## Bos taurus AIMP1 (Aminoacyl tRNA synthetase complex interacting multifunctional protein 1)

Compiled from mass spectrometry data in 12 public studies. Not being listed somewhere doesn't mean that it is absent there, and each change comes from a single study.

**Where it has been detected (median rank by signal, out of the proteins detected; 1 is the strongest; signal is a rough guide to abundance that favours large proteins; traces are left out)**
- rumen epithelium | #450 of 3000 (1 study)
- endometrial epithelial cells | #380 of 1700 (1 study)
- 4-6 cell embryo | #560 of 1600 (1 study)
- MDBK cells (Bos taurus with Caprine alphaherpesvirus 1) | #830 of 3100 (1 study)
- MDBK cells | #840 of 3100 (1 study)
- blastocyst | #710 of 2200 (2 studies, 540 to 890)
- 8-12 cell embryo | #640 of 1600 (1 study)
- submandibular gland | #920 of 3100 (1 study)
- kidney | #1400 of 5200 (1 study)
- granulosa cells | #1300 of 4100 (1 study)
- embryo | #890 of 1700 (1 study)
- arcuate nucleus | #1600 of 4300 (1 study)
- milk somatic cells | #1000 of 1500 (1 study)
- corpus luteum | #1100 of 1700 (1 study)